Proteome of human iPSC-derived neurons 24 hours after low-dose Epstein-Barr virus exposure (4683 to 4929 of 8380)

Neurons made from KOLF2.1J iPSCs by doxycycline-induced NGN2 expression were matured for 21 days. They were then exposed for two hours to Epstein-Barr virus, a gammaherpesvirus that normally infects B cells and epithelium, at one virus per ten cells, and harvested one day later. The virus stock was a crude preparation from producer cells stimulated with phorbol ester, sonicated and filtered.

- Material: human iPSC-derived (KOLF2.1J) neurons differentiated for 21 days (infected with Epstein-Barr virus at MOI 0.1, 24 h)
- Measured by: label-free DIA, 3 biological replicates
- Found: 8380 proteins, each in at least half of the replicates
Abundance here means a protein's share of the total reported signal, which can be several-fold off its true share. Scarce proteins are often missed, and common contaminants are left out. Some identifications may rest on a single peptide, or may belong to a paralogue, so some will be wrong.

- Dolichyl pyrophosphate Glc1Man9GlcNAc2 alpha-1,3-glucosyltransferase (ALG8) [Q9BVK2] — 11 ppm
- Centriolar satellite-associated tubulin polyglutamylase complex regulator 1 (CSTPP1) [Q9H6J7] — 11 ppm
- Origin recognition complex subunit 5 (ORC5) [O43913] — 11 ppm
- Protein phosphatase 1 regulatory subunit 14B (PPP1R14B) [Q96C90] — 11 ppm
- Presenilin-associated rhomboid-like protein, mitochondrial (PARL) [Q9H300] — 11 ppm
- Serine/threonine-protein kinase 38-like (STK38L) [Q9Y2H1] — 11 ppm
- Tyrosyl-DNA phosphodiesterase 2 (TDP2) [O95551] — 11 ppm
- Stromal interaction molecule 1 (STIM1) [Q13586] — 11 ppm
- Transmembrane anterior posterior transformation protein 1 homolog (TAPT1) [Q6NXT6] — 11 ppm
- Proton-activated chloride channel (PACC1) [Q9H813] — 11 ppm
- Phosphatidylinositol-3,5-bisphosphate 3-phosphatase MTMR14 (MTMR14) [Q8NCE2] — 11 ppm
- FYVE, RhoGEF and PH domain-containing protein 1 (FGD1) [P98174] — 11 ppm
- Reticulon-4 receptor-like 2 (RTN4RL2) [Q86UN3] — 11 ppm
- Rap guanine nucleotide exchange factor 5 (RAPGEF5) [Q92565] — 11 ppm
- GRB2-associated-binding protein 2 (GAB2) [Q9UQC2] — 11 ppm
- WD repeat-containing protein 70 (WDR70) [Q9NW82] — 11 ppm
- Prolyl 4-hydroxylase subunit alpha-1 (P4HA1) [P13674] — 11 ppm
- Zinc finger protein neuro-d4 (DPF1) [Q92782] — 11 ppm
- Proteasome assembly chaperone 3 (PSMG3) [Q9BT73] — 11 ppm
- PAX3- and PAX7-binding protein 1 (PAXBP1) [Q9Y5B6] — 11 ppm
- TM2 domain-containing protein 3 (TM2D3) [Q9BRN9] — 11 ppm, found in 2 of 3
- F-box/WD repeat-containing protein 2 (FBXW2) [Q9UKT8] — 11 ppm
- Polycomb protein EED (EED) [O75530] — 11 ppm
- Membrane-bound glycerophospholipid O-acyltransferase 2 (MBOAT2) [Q6ZWT7] — 11 ppm
- Poly(ADP-ribose) glycohydrolase (PARG) [Q86W56] — 11 ppm
- Mitotic spindle assembly checkpoint protein MAD2B (MAD2L2) [Q9UI95] — 11 ppm
- Peroxisomal acyl-coenzyme A oxidase 3 (ACOX3) [O15254] — 11 ppm
- CREB-binding protein (CREBBP) [Q92793] — 11 ppm
- Zinc finger CCCH domain-containing protein 7A (ZC3H7A) [Q8IWR0] — 11 ppm
- Butyrophilin subfamily 2 member A1 (BTN2A1) [Q7KYR7] — 11 ppm
- Histone deacetylase 1 (HDAC1) [Q13547] — 11 ppm
- Cytoplasmic tRNA 2-thiolation protein 2 (CTU2) [Q2VPK5] — 11 ppm
- Menin (MEN1) [O00255] — 11 ppm
- Jupiter microtubule associated homolog 2 (JPT2) [Q9H910] — 11 ppm
- Serum paraoxonase/arylesterase 2 (PON2) [Q15165] — 11 ppm
- ATPase family AAA domain-containing protein 3B (ATAD3B) [Q5T9A4] — 11 ppm
- Synaptosomal-associated protein 47 (SNAP47) [Q5SQN1] — 11 ppm
- Kelch-like protein 26 (KLHL26) [Q53HC5] — 11 ppm
- Pleckstrin homology domain-containing family J member 1 (PLEKHJ1) [Q9NW61] — 11 ppm
- Replication factor C subunit 1 (RFC1) [P35251] — 11 ppm
- Ephrin-B2 (EFNB2) [P52799] — 11 ppm
- ATPase inhibitor, mitochondrial (ATP5IF1) [Q9UII2] — 11 ppm
- Protein KTI12 homolog (KTI12) [Q96EK9] — 11 ppm
- Nucleoside diphosphate kinase, mitochondrial (NME4) [O00746] — 11 ppm
- Nucleolar protein 11 (NOL11) [Q9H8H0] — 11 ppm
- Vesicle-trafficking protein SEC22a (SEC22A) [Q96IW7] — 11 ppm
- Cilia- and flagella-associated protein 298 (CFAP298) [P57076] — 11 ppm
- A-type potassium channel modulatory protein DPP6 (DPP6) [P42658] — 11 ppm
- Glutamate receptor ionotropic, kainate 3 (GRIK3) [Q13003] — 11 ppm
- Neuronal tyrosine-phosphorylated phosphoinositide-3-kinase adapter 1 (NYAP1) [Q6ZVC0] — 11 ppm
- BOS complex subunit TMEM147 (TMEM147) [Q9BVK8] — 11 ppm
- Mitochondrial transcription rescue factor 1 (MTRES1) [Q9P0P8] — 11 ppm
- Kynurenine/alpha-aminoadipate aminotransferase, mitochondrial (AADAT) [Q8N5Z0] — 11 ppm
- Fatty acyl-CoA reductase 1 (FAR1) [Q8WVX9] — 11 ppm
- Atlastin-3 (ATL3) [Q6DD88] — 11 ppm
- Ribonuclease P protein subunit p30 (RPP30) [P78346] — 11 ppm
- Fatty acyl-CoA reductase 2 (FAR2) [Q96K12] — 11 ppm
- Testis-specific Y-encoded-like protein 5 (TSPYL5) [Q86VY4] — 11 ppm
- Sideroflexin-4 (SFXN4) [Q6P4A7] — 11 ppm
- Purine-rich element-binding protein gamma (PURG) [Q9UJV8] — 11 ppm
- Ubiquitin carboxyl-terminal hydrolase 34 (USP34) [Q70CQ2] — 11 ppm
- G-protein coupled receptor-associated protein LMBRD2 (LMBRD2) [Q68DH5] — 11 ppm
- Neuronal vesicle trafficking-associated protein 1 (NSG1) [P42857] — 11 ppm
- Chromatin modification-related protein MEAF6 (MEAF6) [Q9HAF1] — 11 ppm
- Mitochondrial peptide methionine sulfoxide reductase (MSRA) [Q9UJ68] — 11 ppm
- Heparan sulfate 2-O-sulfotransferase 1 (HS2ST1) [Q7LGA3] — 11 ppm
- Lon protease homolog 2, peroxisomal (LONP2) [Q86WA8] — 11 ppm
- 2-iminobutanoate/2-iminopropanoate deaminase (RIDA) [P52758] — 11 ppm
- Methylmalonic aciduria type A protein, mitochondrial (MMAA) [Q8IVH4] — 11 ppm
- Mediator of RNA polymerase II transcription subunit 27 (MED27) [Q6P2C8] — 11 ppm
- Protein YIPF6 (YIPF6) [Q96EC8] — 11 ppm
- Splicing factor YJU2 (YJU2) [Q9BW85] — 11 ppm
- F-box-like/WD repeat-containing protein TBL1X (TBL1X/TBL1Y/TBL1XR1) [O60907] — 11 ppm
- Transmembrane protein 9B (TMEM9B/TMEM9) [Q9NQ34] — 11 ppm
- Lysosomal-trafficking regulator (LYST) [Q99698] — 11 ppm
- Anaphase-promoting complex subunit 5 (ANAPC5) [Q9UJX4] — 11 ppm
- Dystrophia myotonica WD repeat-containing protein (DMWD) [Q09019] — 11 ppm
- Transmembrane protein 121B (TMEM121B) [Q9BXQ6] — 11 ppm
- Neuronal calcium sensor 1 (NCS1) [P62166] — 11 ppm
- Lysosomal alpha-mannosidase (MAN2B1) [O00754] — 11 ppm
- Spectrin beta chain, non-erythrocytic 4 (SPTBN4) [Q9H254] — 11 ppm
- Short-chain specific acyl-CoA dehydrogenase, mitochondrial (ACADS) [P16219] — 11 ppm
- RNA-binding protein 28 (RBM28) [Q9NW13] — 11 ppm
- Protein AMN1 homolog (AMN1) [Q8IY45] — 11 ppm
- Cilia- and flagella-associated protein 410 (CFAP410) [O43822] — 11 ppm
- Glutathione peroxidase 7 (GPX7) [Q96SL4] — 11 ppm
- Leucine-rich repeat and calponin homology domain-containing protein 4 (LRCH4) [O75427] — 11 ppm
- Telomerase RNA component interacting RNase (TRIR) [Q9BQ61] — 11 ppm
- DnaJ homolog subfamily C member 2 (DNAJC2) [Q99543] — 11 ppm
- Protein SERAC1 (SERAC1) [Q96JX3] — 11 ppm
- Neurexin-3-beta (NRXN3) [Q9HDB5] — 11 ppm
- PDZ domain-containing protein 11 (PDZD11) [Q5EBL8] — 11 ppm
- PX domain-containing protein kinase-like protein (PXK) [Q7Z7A4] — 11 ppm
- Peptidylprolyl isomerase domain and WD repeat-containing protein 1 (PPWD1) [Q96BP3] — 11 ppm
- RNA polymerase II subunit A C-terminal domain phosphatase (CTDP1) [Q9Y5B0] — 11 ppm
- Ankyrin-1 (ANK1) [P16157] — 11 ppm
- Large ribosomal subunit protein mL43 (MRPL43) [Q8N983] — 11 ppm
- Frizzled-3 (FZD3) [Q9NPG1] — 11 ppm
- Chloride channel CLIC-like protein 1 (CLCC1) [Q96S66] — 11 ppm
- Mast/stem cell growth factor receptor Kit (KIT) [P10721] — 11 ppm
- Oligophrenin-1 (OPHN1) [O60890] — 11 ppm
- Janus kinase and microtubule-interacting protein 1 (JAKMIP1) [Q96N16] — 11 ppm
- Protein archease (ZBTB8OS) [Q8IWT0] — 11 ppm
- ATPase family AAA domain-containing protein 2B (ATAD2B) [Q9ULI0] — 11 ppm
- Double-stranded RNA-specific editase 1 (ADARB1) [P78563] — 11 ppm
- Dickkopf-related protein 3 (DKK3) [Q9UBP4] — 11 ppm
- Nucleosome assembly protein 1-like 5 (NAP1L5) [Q96NT1] — 11 ppm
- Glycerophosphocholine phosphodiesterase GPCPD1 (GPCPD1) [Q9NPB8] — 11 ppm
- Gamma-tubulin complex component 4 (TUBGCP4) [Q9UGJ1] — 11 ppm
- Mediator of RNA polymerase II transcription subunit 16 (MED16) [Q9Y2X0] — 11 ppm
- E3 ubiquitin-protein ligase UBR2 (UBR2) [Q8IWV8] — 11 ppm
- Thrombospondin-1 (THBS1) [P07996] — 11 ppm
- Anoctamin-10 (ANO10) [Q9NW15] — 11 ppm
- Transmembrane protein 115 (TMEM115) [Q12893] — 11 ppm
- Rho GTPase-activating protein 44 (ARHGAP44) [Q17R89] — 11 ppm
- Dol-P-Man:Man(5)GlcNAc(2)-PP-Dol alpha-1,3-mannosyltransferase (ALG3) [Q92685] — 11 ppm
- Signal transducing adapter molecule 2 (STAM2) [O75886] — 11 ppm
- Fibulin-1 (FBLN1) [P23142] — 11 ppm
- Arginine-hydroxylase NDUFAF5, mitochondrial (NDUFAF5) [Q5TEU4] — 11 ppm
- Contactin-4 (CNTN4) [Q8IWV2] — 11 ppm
- Structural maintenance of chromosomes protein 2 (SMC2) [O95347] — 11 ppm
- ER degradation-enhancing alpha-mannosidase-like protein 3 (EDEM3) [Q9BZQ6] — 11 ppm
- Exosome complex component RRP42 (EXOSC7) [Q15024] — 11 ppm
- Nucleoporin NUP35 (NUP35) [Q8NFH5] — 11 ppm
- GRB2-associated and regulator of MAPK protein 1 (GAREM1) [Q9H706] — 11 ppm
- Tau-tubulin kinase 2 (TTBK2) [Q6IQ55] — 11 ppm
- Laminin subunit beta-1 (LAMB1) [P07942] — 11 ppm
- Peptidyl-prolyl cis-trans isomerase E (PPIE) [Q9UNP9] — 11 ppm
- Telomerase-binding protein EST1A (SMG6) [Q86US8] — 11 ppm
- Transmembrane protein 200A (TMEM200A) [Q86VY9] — 11 ppm
- Integrator complex subunit 7 (INTS7) [Q9NVH2] — 11 ppm
- Ras GTPase-activating protein 3 (RASA3) [Q14644] — 11 ppm
- Guanine nucleotide-binding protein G(I)/G(S)/G(O) subunit gamma-12 (GNG12) [Q9UBI6] — 11 ppm
- Phosphatidylinositol 3,4,5-trisphosphate-dependent Rac exchanger 1 protein (PREX1) [Q8TCU6] — 11 ppm
- Metastasis-associated protein MTA3 (MTA3) [Q9BTC8] — 11 ppm
- CCR4-NOT transcription complex subunit 6 (CNOT6) [Q9ULM6] — 11 ppm
- Adenosine 3'-phospho 5'-phosphosulfate transporter 1 (SLC35B2) [Q8TB61] — 11 ppm
- Probable rRNA-processing protein EBP2 (EBNA1BP2) [Q99848] — 11 ppm
- rRNA methyltransferase 3, mitochondrial (MRM3) [Q9HC36] — 11 ppm
- tRNA (guanine-N(7)-)-methyltransferase (METTL1) [Q9UBP6] — 11 ppm
- SH2 domain-containing adapter protein F (SHF) [Q7M4L6] — 11 ppm
- Complex I intermediate-associated protein 30, mitochondrial (NDUFAF1) [Q9Y375] — 11 ppm
- Large ribosomal subunit protein mL49 (MRPL49) [Q13405] — 11 ppm
- Histone deacetylase 3 (HDAC3) [O15379] — 11 ppm
- NCK-interacting protein with SH3 domain (NCKIPSD) [Q9NZQ3] — 11 ppm
- Metaxin-3 (MTX3) [Q5HYI7] — 11 ppm
- Lysine-specific histone demethylase 2 (KDM1B) [Q8NB78] — 11 ppm
- Syntaxin-16 (STX16) [O14662] — 11 ppm
- NFU1 iron-sulfur cluster scaffold homolog, mitochondrial (NFU1) [Q9UMS0] — 11 ppm
- Ras-related protein Rab-13 (RAB13) [P51153] — 11 ppm
- Metal transporter CNNM4 (CNNM4) [Q6P4Q7] — 11 ppm
- Exocyst complex component 6 (EXOC6) [Q8TAG9] — 11 ppm
- RNA-binding protein 45 (RBM45) [Q8IUH3] — 11 ppm
- Fanconi anemia core complex-associated protein 100 (FAAP100) [Q0VG06] — 11 ppm
- Protein disulfide isomerase CRELD1 (CRELD1) [Q96HD1] — 11 ppm
- Probable aminopeptidase NPEPL1 (NPEPL1) [Q8NDH3] — 11 ppm
- Mitochondrial nicotinamide adenine dinucleotide transporter SLC25A51 (SLC25A51) [Q9H1U9] — 11 ppm
- Dolichyl-diphosphooligosaccharide--protein glycosyltransferase subunit MAGT1 (MAGT1) [Q9H0U3] — 11 ppm
- Threonylcarbamoyl-AMP synthase (YRDC) [Q86U90] — 11 ppm
- GDP-fucose protein O-fucosyltransferase 2 (POFUT2) [Q9Y2G5] — 11 ppm
- F-box/WD repeat-containing protein 11 (FBXW11) [Q9UKB1] — 11 ppm
- Actin-related protein 6 (ACTR6) [Q9GZN1] — 11 ppm
- E3 ubiquitin-protein ligase makorin-2 (MKRN2) [Q9H000] — 11 ppm
- Gamma-aminobutyric acid receptor subunit gamma-2 (GABRG2) [P18507] — 10 ppm
- Protein zer-1 homolog (ZER1) [Q7Z7L7] — 10 ppm
- Histone-lysine N-methyltransferase SETDB1 (SETDB1) [Q15047] — 10 ppm
- Lysine-specific demethylase PHF2 (PHF2) [O75151] — 10 ppm
- Islet cell autoantigen 1-like protein (ICA1L) [Q8NDH6] — 10 ppm
- Segment polarity protein dishevelled homolog DVL-2 (DVL2/DVL3) [O14641] — 10 ppm
- Transmembrane protein 192 (TMEM192) [Q8IY95] — 10 ppm
- FLYWCH-type zinc finger-containing protein 1 (FLYWCH1/FLYWCH2) [Q4VC44] — 10 ppm
- Inositol polyphosphate 4-phosphatase type II (INPP4B) [O15327] — 10 ppm
- Inositol polyphosphate 5-phosphatase K (INPP5K) [Q9BT40] — 10 ppm
- DNA repair endonuclease XPF (ERCC4) [Q92889] — 10 ppm
- TBC1 domain family member 23 (TBC1D23) [Q9NUY8] — 10 ppm
- ORM1-like protein 3 (ORMDL3) [Q8N138] — 10 ppm
- C2 domain-containing protein 2 (C2CD2) [Q9Y426] — 10 ppm
- Neutral cholesterol ester hydrolase 1 (NCEH1) [Q6PIU2] — 10 ppm
- Deoxyhypusine synthase (DHPS) [P49366] — 10 ppm
- Ubiquitin-like protein 3 (UBL3) [O95164] — 10 ppm
- Ras-related protein Rab-27B (RAB27B) [O00194] — 10 ppm
- Transcriptional repressor p66-beta (GATAD2B) [Q8WXI9] — 10 ppm
- Lipid droplet assembly factor 1 (LDAF1) [Q96B96] — 10 ppm
- FERM domain-containing protein 5 (FRMD5) [Q7Z6J6] — 10 ppm
- Uncharacterized protein C6orf136 (C6orf136) [Q5SQH8] — 10 ppm
- Pterin-4-alpha-carbinolamine dehydratase 2 (PCBD2) [Q9H0N5] — 10 ppm
- Zinc finger protein 618 (ZNF618) [Q5T7W0] — 10 ppm
- Integrator complex subunit 13 (INTS13) [Q9NVM9] — 10 ppm
- PHD finger protein 23 (PHF23) [Q9BUL5] — 10 ppm
- Ribosomal RNA-processing protein 8 (RRP8) [O43159] — 10 ppm
- Choline/ethanolamine transporter FLVCR1 (FLVCR1) [Q9Y5Y0] — 10 ppm
- tRNA 2'-phosphotransferase 1 (TRPT1) [Q86TN4] — 10 ppm
- Sex comb on midleg-like protein 2 (SCML2) [Q9UQR0] — 10 ppm
- Histone-lysine N-methyltransferase EHMT2 (EHMT2) [Q96KQ7] — 10 ppm
- POZ-, AT hook-, and zinc finger-containing protein 1 (PATZ1) [Q9HBE1] — 10 ppm
- tRNA (uracil-5-)-methyltransferase homolog A (TRMT2A) [Q8IZ69] — 10 ppm
- Mediator of RNA polymerase II transcription subunit 23 (MED23) [Q9ULK4] — 10 ppm
- Tetraspanin-2 (TSPAN2) [O60636] — 10 ppm
- Ribokinase (RBKS) [Q9H477] — 10 ppm
- Ubiquitin-related modifier 1 (URM1) [Q9BTM9] — 10 ppm
- Glutamate--cysteine ligase regulatory subunit (GCLM) [P48507] — 10 ppm
- Sodium-dependent neutral amino acid transporter SLC6A17 (SLC6A17) [Q9H1V8] — 10 ppm
- SH3 and multiple ankyrin repeat domains protein 1 (SHANK1) [Q9Y566] — 10 ppm
- Palmitoyltransferase ZDHHC4 (ZDHHC4) [Q9NPG8] — 10 ppm
- Actin-binding LIM protein 3 (ABLIM3) [O94929] — 10 ppm
- Transport and Golgi organization protein 1 homolog (MIA3) [Q5JRA6] — 10 ppm
- tRNA (guanine(10)-N(2))-methyltransferase TRMT11 (TRMT11) [Q7Z4G4] — 10 ppm
- Sestrin-2 (SESN2/SESN3) [P58004] — 10 ppm
- AT-rich interactive domain-containing protein 2 (ARID2) [Q68CP9] — 10 ppm
- Disintegrin and metalloproteinase domain-containing protein 9 (ADAM9) [Q13443] — 10 ppm
- Dynein axonemal assembly factor 5 (DNAAF5) [Q86Y56] — 10 ppm
- E3 ubiquitin-protein ligase UBR5 (UBR5) [O95071] — 10 ppm
- Ribonuclease P protein subunit p20 (POP7) [O75817] — 10 ppm
- Transcriptional repressor p66-alpha (GATAD2A) [Q86YP4] — 10 ppm
- BET1 homolog (BET1) [O15155] — 10 ppm
- Nucleobindin-1 (NUCB1) [Q02818] — 10 ppm
- Dedicator of cytokinesis protein 6 (DOCK6) [Q96HP0] — 10 ppm
- Ras-related protein Rab-32 (RAB32) [Q13637] — 10 ppm
- Rab proteins geranylgeranyltransferase component A 1 (CHM) [P24386] — 10 ppm
- Calpastatin (CAST) [P20810] — 10 ppm
- Stabilizer of axonemal microtubules 2 (SAXO2) [Q658L1] — 10 ppm
- Something about silencing protein 10 (UTP3) [Q9NQZ2] — 10 ppm
- Small ribosomal subunit protein mS37 (CHCHD1) [Q96BP2] — 10 ppm
- Cytoplasmic 60S subunit biogenesis factor ZNF622 (ZNF622) [Q969S3] — 10 ppm
- Protein furry homolog-like (FRYL) [O94915] — 10 ppm
- Ribonucleoprotein PTB-binding 1 (RAVER1) [Q8IY67] — 10 ppm
- Cytochrome b5 (CYB5A) [P00167] — 10 ppm
- Apoptotic protease-activating factor 1 (APAF1) [O14727] — 10 ppm
- Exostosin-2 (EXT2) [Q93063] — 10 ppm
- Glutaredoxin-related protein 5, mitochondrial (GLRX5) [Q86SX6] — 10 ppm
- Tripartite motif-containing protein 26 (TRIM26) [Q12899] — 10 ppm
- Dolichyl pyrophosphate Man9GlcNAc2 alpha-1,3-glucosyltransferase (ALG6) [Q9Y672] — 10 ppm
- Phosphatidylinositol 4-phosphate 3-kinase C2 domain-containing subunit alpha (PIK3C2A) [O00443] — 10 ppm
- DDB1- and CUL4-associated factor 13 (DCAF13) [Q9NV06] — 10 ppm
- Monocarboxylate transporter 4 (SLC16A3) [O15427] — 10 ppm
- Ubiquitin carboxyl-terminal hydrolase 13 (USP13) [Q92995] — 10 ppm
- Dehydrogenase/reductase SDR family member 1 (DHRS1) [Q96LJ7] — 10 ppm
- Transcription and mRNA export factor ENY2 (ENY2) [Q9NPA8] — 10 ppm
- Transcription factor p65 (RELA) [Q04206] — 10 ppm
- Heme-binding protein 1 (HEBP1) [Q9NRV9] — 10 ppm
- N-alpha-acetyltransferase 20 (NAA20) [P61599] — 10 ppm
- Sphingomyelin phosphodiesterase (SMPD1) [P17405] — 10 ppm
- Voltage-dependent calcium channel gamma-4 subunit (CACNG4) [Q9UBN1] — 10 ppm
- Ceramide glucosyltransferase (UGCG) [Q16739] — 10 ppm
- Roquin-1 (RC3H1) [Q5TC82] — 10 ppm
- Vacuolar fusion protein MON1 homolog A (MON1A) [Q86VX9] — 10 ppm
- Transmembrane protein 127 (TMEM127) [O75204] — 10 ppm